Danio rerio si:rp71-15k1.1 (Si:rp71-15k1.1) [Q1L8D8]

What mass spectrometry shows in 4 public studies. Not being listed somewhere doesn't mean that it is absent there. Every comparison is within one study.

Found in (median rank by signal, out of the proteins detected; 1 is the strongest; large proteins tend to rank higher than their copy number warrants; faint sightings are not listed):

- atrium	#1000 of 5300 (1 study)
- liver	#1000 of 5200 (1 study)
- sperm	#1200 of 4700 (1 study)
- eye	#1000 of 2700 (1 study)
- ventricle	#1500 of 5000 (1 study)